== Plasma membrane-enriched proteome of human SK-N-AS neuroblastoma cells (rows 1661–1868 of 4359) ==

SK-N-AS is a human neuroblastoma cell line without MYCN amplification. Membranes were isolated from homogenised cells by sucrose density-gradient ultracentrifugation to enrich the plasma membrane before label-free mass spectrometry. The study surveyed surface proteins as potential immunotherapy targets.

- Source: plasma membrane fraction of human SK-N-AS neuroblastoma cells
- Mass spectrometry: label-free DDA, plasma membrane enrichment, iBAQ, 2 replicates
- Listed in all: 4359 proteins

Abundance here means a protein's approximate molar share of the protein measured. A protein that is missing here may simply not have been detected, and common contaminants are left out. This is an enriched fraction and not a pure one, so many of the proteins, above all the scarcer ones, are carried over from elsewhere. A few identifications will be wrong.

rank,symbol,protein id,protein name,abundance (ppm),seen in
1661,SF3B4,Q15427,Splicing factor 3B subunit 4,46,2/2
1662,COPB1,P53618,Coatomer subunit beta,46,2/2
1663,SGPL1,O95470,Sphingosine-1-phosphate lyase 1,46,2/2
1664,TFAM,Q00059,"Transcription factor A, mitochondrial",46,2/2
1665,ECSIT,Q9BQ95,"Evolutionarily conserved signaling intermediate in Toll pathway, mitochondrial",46,2/2
1666,TEX264,Q9Y6I9,Testis-expressed protein 264,46,2/2
1667,RETSAT,Q6NUM9,"All-trans-retinol 13,14-reductase",46,2/2
1668,LRRC8C,Q8TDW0,Volume-regulated anion channel subunit LRRC8C,46,2/2
1669,HDHD5,Q9BXW7,Haloacid dehalogenase-like hydrolase domain-containing 5,46,2/2
1670,RAB24,Q969Q5,Ras-related protein Rab-24,46,2/2
1671,DAG1,Q14118,Dystroglycan 1,46,2/2
1672,MAGT1,Q9H0U3,Dolichyl-diphosphooligosaccharide--protein glycosyltransferase subunit MAGT1,46,2/2
1673,STX18,Q9P2W9,Syntaxin-18,45,2/2
1674,WDFY1,Q8IWB7,WD repeat and FYVE domain-containing protein 1,45,2/2
1675,AP1M1,Q9BXS5,AP-1 complex subunit mu-1,45,2/2
1676,CD320,Q9NPF0,CD320 antigen,45,2/2
1677,RTTN,Q86VV8,Rotatin,45,2/2
1678,CDK4,P11802,Cyclin-dependent kinase 4,45,2/2
1679,CCNY,Q8ND76,Cyclin-Y,45,2/2
1680,BCL2L12,Q9HB09,Bcl-2-like protein 12,45,2/2
1681,SLCO3A1,Q9UIG8,Solute carrier organic anion transporter family member 3A1,45,2/2
1682,SLC19A1,P41440,Reduced folate transporter,44,2/2
1683,PTK7,Q13308,Inactive tyrosine-protein kinase 7,44,2/2
1684,PSMC1,P62191,26S proteasome regulatory subunit 4,44,2/2
1685,MRPL45,Q9BRJ2,Large ribosomal subunit protein mL45,44,2/2
1686,UBA1,P22314,Ubiquitin-like modifier-activating enzyme 1,44,2/2
1687,MYCBP,Q99417,c-Myc-binding protein,44,1/2
1688,TENM2,Q9NT68,Teneurin-2,44,2/2
1689,FERMT3,Q86UX7,Fermitin family homolog 3,44,2/2
1690,GGH,Q92820,Gamma-glutamyl hydrolase,44,2/2
1691,MRPL32,Q9BYC8,Large ribosomal subunit protein bL32m,43,2/2
1692,HSPA2,P54652,Heat shock-related 70 kDa protein 2,43,2/2
1693,DARS1,P14868,"Aspartate--tRNA ligase, cytoplasmic",43,2/2
1694,SEC23B,Q15437,Protein transport protein Sec23B,43,2/2
1695,IARS2,Q9NSE4,"Isoleucine--tRNA ligase, mitochondrial",43,2/2
1696,GM2A,P17900,Ganglioside GM2 activator,43,2/2
1697,CASK,O14936,Peripheral plasma membrane protein CASK,43,2/2
1698,EXOSC6,Q5RKV6,Exosome complex component MTR3,43,2/2
1699,MTARC1,Q5VT66,Mitochondrial amidoxime-reducing component 1,43,2/2
1700,SUCLG1,P53597,"Succinate--CoA ligase [ADP/GDP-forming] subunit alpha, mitochondrial",43,2/2
1701,HAT1,O14929,Histone acetyltransferase type B catalytic subunit,43,2/2
1702,SLC30A6,Q6NXT4,Zinc transporter 6,43,2/2
1703,CYP20A1,Q6UW02,Cytochrome P450 20A1,43,2/2
1704,G3BP1,Q13283,Ras GTPase-activating protein-binding protein 1,43,2/2
1705,DYNLT1,P63172,Dynein light chain Tctex-type 1,43,2/2
1706,TRIM25,Q14258,E3 ubiquitin/ISG15 ligase TRIM25,43,2/2
1707,RFC4,P35249,Replication factor C subunit 4,43,2/2
1708,TUBA3D/TUBA3C/TUBA3E,P0DPH8,Tubulin alpha-3D chain,43,2/2
1709,ACADVL,P49748,"Very long-chain specific acyl-CoA dehydrogenase, mitochondrial",43,2/2
1710,GLCE,O94923,D-glucuronyl C5-epimerase,43,2/2
1711,UBQLN1,Q9UMX0,Ubiquilin-1,43,2/2
1712,GIPC1,O14908,PDZ domain-containing protein GIPC1,43,2/2
1713,COMMD9,Q9P000,COMM domain-containing protein 9,43,2/2
1714,EXOSC5,Q9NQT4,Exosome complex component RRP46,43,2/2
1715,SLC5A3,P53794,Sodium/myo-inositol cotransporter,42,2/2
1716,IL1RAP,Q9NPH3,Interleukin-1 receptor accessory protein,42,2/2
1717,SYP,P08247,Synaptophysin,42,1/2
1718,SLC39A11,Q8N1S5,Zinc transporter ZIP11,42,2/2
1719,TPD52,P55327,Tumor protein D52,42,2/2
1720,TMEM126A,Q9H061,Transmembrane protein 126A,42,2/2
1721,MRPS18B,Q9Y676,Small ribosomal subunit protein mS40,42,2/2
1722,C1GALT1C1,Q96EU7,C1GALT1-specific chaperone 1,42,2/2
1723,SMN1,Q16637,Survival motor neuron protein,42,2/2
1724,RFC5,P40937,Replication factor C subunit 5,42,2/2
1725,ADCY7,P51828,Adenylate cyclase type 7,42,2/2
1726,ZC3HAV1,Q7Z2W4,Zinc finger CCCH-type antiviral protein 1,41,2/2
1727,BLOC1S1,P78537,Biogenesis of lysosome-related organelles complex 1 subunit 1,41,2/2
1728,PPP2CA,P67775,Serine/threonine-protein phosphatase 2A catalytic subunit alpha isoform,41,2/2
1729,NDUFAF1,Q9Y375,"Complex I intermediate-associated protein 30, mitochondrial",41,2/2
1730,CDK2AP1,O14519,Cyclin-dependent kinase 2-associated protein 1,41,1/2
1731,CAND1,Q86VP6,Cullin-associated NEDD8-dissociated protein 1,41,2/2
1732,RCC2,Q9P258,Protein RCC2,41,2/2
1733,ZDHHC20,Q5W0Z9,Palmitoyltransferase ZDHHC20,41,2/2
1734,PPP1CB,P62140,Serine/threonine-protein phosphatase PP1-beta catalytic subunit,41,2/2
1735,P2RX4,Q99571,P2X purinoceptor 4,40,2/2
1736,DDX24,Q9GZR7,ATP-dependent RNA helicase DDX24,40,2/2
1737,TIMM29,Q9BSF4,Mitochondrial import inner membrane translocase subunit Tim29,40,2/2
1738,EHD1,Q9H4M9,EH domain-containing protein 1,40,2/2
1739,RAB8B,Q92930,Ras-related protein Rab-8B,40,2/2
1740,FNDC3A,Q9Y2H6,Fibronectin type-III domain-containing protein 3A,40,2/2
1741,AIDA,Q96BJ3,"Axin interactor, dorsalization-associated protein",40,2/2
1742,DDAH2,O95865,Putative hydrolase DDAH2,40,2/2
1743,PTDSS1,P48651,Phosphatidylserine synthase 1,40,2/2
1744,IGF2BP3,O00425,Insulin-like growth factor 2 mRNA-binding protein 3,40,2/2
1745,PCOLCE,Q15113,Procollagen C-endopeptidase enhancer 1,40,2/2
1746,PACSIN3,Q9UKS6,Protein kinase C and casein kinase substrate in neurons protein 3,40,2/2
1747,DDT/DDTL,P30046,D-dopachrome decarboxylase,40,2/2
1748,KLHL13,Q9P2N7,Kelch-like protein 13,40,2/2
1749,SHC1,P29353,SHC-transforming protein 1,40,2/2
1750,MIA3,Q5JRA6,Transport and Golgi organization protein 1 homolog,40,2/2
1751,PLGRKT,Q9HBL7,Plasminogen receptor (KT),40,2/2
1752,RBM39,Q14498,RNA-binding protein 39,40,2/2
1753,SLC35B4,Q969S0,Nucleotide sugar transporter SLC35B4,39,2/2
1754,TMEM223,A0PJW6,Transmembrane protein 223,39,2/2
1755,MPC1,Q9Y5U8,Mitochondrial pyruvate carrier 1,39,2/2
1756,PTCD3,Q96EY7,Small ribosomal subunit protein mS39,39,2/2
1757,MRPL21,Q7Z2W9,Large ribosomal subunit protein bL21m,39,2/2
1758,COL18A1,P39060,Collagen alpha-1(XVIII) chain,39,2/2
1759,RBM28,Q9NW13,RNA-binding protein 28,39,2/2
1760,PPIF,P30405,"Peptidyl-prolyl cis-trans isomerase F, mitochondrial",39,2/2
1761,NAF1,Q96HR8,H/ACA ribonucleoprotein complex non-core subunit NAF1,39,2/2
1762,MAN1B1,Q9UKM7,"Endoplasmic reticulum mannosyl-oligosaccharide 1,2-alpha-mannosidase",39,2/2
1763,SLC25A20,O43772,Mitochondrial carnitine/acylcarnitine carrier protein,39,2/2
1764,DDX1,Q92499,ATP-dependent RNA helicase DDX1,39,2/2
1765,EFR3A,Q14156,Protein EFR3 homolog A,39,2/2
1766,PPA2,Q9H2U2,"Inorganic pyrophosphatase 2, mitochondrial",39,2/2
1767,SHISA4,Q96DD7,Protein shisa-4,39,1/2
1768,MAOB,P27338,Amine oxidase [flavin-containing] B,39,2/2
1769,AIMP2,Q13155,Aminoacyl tRNA synthase complex-interacting multifunctional protein 2,39,2/2
1770,MGAT1,P26572,"Alpha-1,3-mannosyl-glycoprotein 2-beta-N-acetylglucosaminyltransferase",39,2/2
1771,NEU1,Q99519,Sialidase-1,39,2/2
1772,GART,P22102,Trifunctional purine biosynthetic protein adenosine-3,39,2/2
1773,TSN,Q15631,Translin,38,2/2
1774,MRPL19,P49406,Large ribosomal subunit protein bL19m,38,2/2
1775,ARF4,P18085,ADP-ribosylation factor 4,38,2/2
1776,POMGNT1,Q8WZA1,"Protein O-linked-mannose beta-1,2-N-acetylglucosaminyltransferase 1",38,2/2
1777,GORASP2,Q9H8Y8,Golgi reassembly-stacking protein 2,38,2/2
1778,POMK,Q9H5K3,Protein O-mannose kinase,38,2/2
1779,FABP5,Q01469,Fatty acid-binding protein 5,38,2/2
1780,CAMK2G,Q13555,Calcium/calmodulin-dependent protein kinase type II subunit gamma,38,2/2
1781,BAX,Q07812,Apoptosis regulator BAX,38,2/2
1782,PSMC6,P62333,26S proteasome regulatory subunit 10B,38,2/2
1783,ATP2C1,P98194,Calcium-transporting ATPase type 2C member 1,38,2/2
1784,SLC39A3,Q9BRY0,Zinc transporter ZIP3,38,2/2
1785,DHX15,O43143,ATP-dependent RNA helicase DHX15,38,2/2
1786,PPIH,O43447,Peptidyl-prolyl cis-trans isomerase H,38,2/2
1787,PAFAH1B2,P68402,Platelet-activating factor acetylhydrolase IB subunit alpha2,38,2/2
1788,LUC7L2,Q9Y383,Putative RNA-binding protein Luc7-like 2,38,2/2
1789,FAM174A,Q8TBP5,Membrane protein FAM174A,38,1/2
1790,GLS,O94925,"Glutaminase kidney isoform, mitochondrial",38,2/2
1791,TNPO3,Q9Y5L0,Transportin-3,38,2/2
1792,DYNC1H1,Q14204,Cytoplasmic dynein 1 heavy chain 1,38,2/2
1793,DHRS1,Q96LJ7,Dehydrogenase/reductase SDR family member 1,38,2/2
1794,GNAZ,P19086,Guanine nucleotide-binding protein G(z) subunit alpha,38,2/2
1795,WFS1,O76024,Wolframin,38,2/2
1796,BCCIP,Q9P287,BRCA2 and CDKN1A-interacting protein,38,2/2
1797,TMEM9,Q9P0T7,Proton-transporting V-type ATPase complex assembly regulator TMEM9,37,2/2
1798,LAMC1,P11047,Laminin subunit gamma-1,37,2/2
1799,MCF2L,O15068,Guanine nucleotide exchange factor DBS,37,1/2
1800,EXD2,Q9NVH0,Exonuclease 3'-5' domain-containing protein 2,37,2/2
1801,PPA1,Q15181,Inorganic pyrophosphatase,37,2/2
1802,PSMD6,Q15008,26S proteasome non-ATPase regulatory subunit 6,37,2/2
1803,PRPF4,O43172,U4/U6 small nuclear ribonucleoprotein Prp4,37,2/2
1804,EIF3M,Q7L2H7,Eukaryotic translation initiation factor 3 subunit M,37,2/2
1805,SLC4A2,P04920,Anion exchange protein 2,37,2/2
1806,OCIAD2,Q56VL3,OCIA domain-containing protein 2,37,2/2
1807,MRPS11,P82912,Small ribosomal subunit protein uS11m,37,2/2
1808,MRPL15,Q9P015,Large ribosomal subunit protein uL15m,37,2/2
1809,HSP90AB4P,Q58FF6,Putative heat shock protein HSP 90-beta 4,37,2/2
1810,RCC1,P18754,Regulator of chromosome condensation,37,2/2
1811,MARS1,P56192,"Methionine--tRNA ligase, cytoplasmic",37,2/2
1812,COPS8,Q99627,COP9 signalosome complex subunit 8,37,2/2
1813,EPN1,Q9Y6I3,Epsin-1,37,2/2
1814,BAG6,P46379,Large proline-rich protein BAG6,37,2/2
1815,PNKP,Q96T60,Bifunctional polynucleotide phosphatase/kinase,37,2/2
1816,CLPTM1,O96005,Putative lipid scramblase CLPTM1,37,2/2
1817,FAM219A,Q8IW50,Protein FAM219A,37,2/2
1818,SYVN1,Q86TM6,E3 ubiquitin-protein ligase synoviolin,37,2/2
1819,ISOC2,Q96AB3,Isochorismatase domain-containing protein 2,37,2/2
1820,CPT1C,Q8TCG5,Palmitoyl thioesterase CPT1C,37,2/2
1821,FTL,P02792,Ferritin light chain,36,2/2
1822,DSTN,P60981,Destrin,36,2/2
1823,RAB31,Q13636,Ras-related protein Rab-31,36,2/2
1824,SLC1A4,P43007,Neutral amino acid transporter A,36,2/2
1825,ABCD4,O14678,Lysosomal cobalamin transporter ABCD4,36,2/2
1826,PIGG,Q5H8A4,"GPI ethanolamine phosphate transferase 2, catalytic subunit",36,2/2
1827,MELTF,P08582,Melanotransferrin,36,2/2
1828,KCNK1,O00180,Potassium channel subfamily K member 1,36,2/2
1829,QPRT,Q15274,Nicotinate-nucleotide pyrophosphorylase [carboxylating],36,2/2
1830,CHCHD6,Q9BRQ6,MICOS complex subunit MIC25,36,2/2
1831,C8orf33,Q9H7E9,UPF0488 protein C8orf33,36,2/2
1832,CD46,P15529,Membrane cofactor protein,36,2/2
1833,ITPR3,Q14573,"Inositol 1,4,5-trisphosphate-gated calcium channel ITPR3",36,2/2
1834,PTPRG,P23470,Receptor-type tyrosine-protein phosphatase gamma,36,2/2
1835,RNGTT,O60942,mRNA-capping enzyme,36,1/2
1836,SHMT2,P34897,"Serine hydroxymethyltransferase, mitochondrial",36,2/2
1837,SDC1,P18827,Syndecan-1,36,2/2
1838,HINT2,Q9BX68,Adenosine 5'-monophosphoramidase HINT2,36,2/2
1839,DDX17,Q92841,Probable ATP-dependent RNA helicase DDX17,36,2/2
1840,CFI,P05156,Complement factor I,36,2/2
1841,ARPC5L,Q9BPX5,Actin-related protein 2/3 complex subunit 5-like protein,36,2/2
1842,PAWR,Q96IZ0,PRKC apoptosis WT1 regulator protein,35,2/2
1843,ZW10,O43264,Centromere/kinetochore protein zw10 homolog,35,2/2
1844,GLRX5,Q86SX6,"Glutaredoxin-related protein 5, mitochondrial",35,2/2
1845,IGSF3,O75054,Immunoglobulin superfamily member 3,35,2/2
1846,MVP,Q14764,Major vault protein,35,2/2
1847,MRPS26,Q9BYN8,Small ribosomal subunit protein mS26,35,2/2
1848,PRDX5,P30044,"Peroxiredoxin-5, mitochondrial",35,2/2
1849,RRP7A,Q9Y3A4,Ribosomal RNA-processing protein 7 homolog A,35,2/2
1850,NIP7,Q9Y221,60S ribosome subunit biogenesis protein NIP7 homolog,35,2/2
1851,SYT11,Q9BT88,Synaptotagmin-11,35,2/2
1852,PDCL3,Q9H2J4,Phosducin-like protein 3,35,1/2
1853,LPGAT1,Q92604,Acyl-CoA:lysophosphatidylglycerol acyltransferase 1,35,2/2
1854,UBAC2,Q8NBM4,Ubiquitin-associated domain-containing protein 2,35,2/2
1855,EXOSC4,Q9NPD3,Exosome complex component RRP41,35,2/2
1856,SDC2,P34741,Syndecan-2,35,1/2
1857,MFSD5,Q6N075,Molybdate-anion transporter,35,2/2
1858,SURF6,O75683,Surfeit locus protein 6,35,2/2
1859,DBI,P07108,Acyl-CoA-binding protein,35,1/2
1860,PSMB6,P28072,Proteasome subunit beta type-6,35,2/2
1861,ARPC3,O15145,Actin-related protein 2/3 complex subunit 3,34,2/2
1862,ARL13B,Q3SXY8,ADP-ribosylation factor-like protein 13B,34,2/2
1863,EXOSC3,Q9NQT5,Exosome complex component RRP40,34,2/2
1864,MRPS27,Q92552,Small ribosomal subunit protein mS27,34,2/2
1865,BCAS2,O75934,Pre-mRNA-splicing factor SPF27,34,2/2
1866,CDS2,O95674,Phosphatidate cytidylyltransferase 2,34,2/2
1867,PSMD13,Q9UNM6,26S proteasome non-ATPase regulatory subunit 13,34,2/2
1868,RPS21,P63220,Small ribosomal subunit protein eS21,34,2/2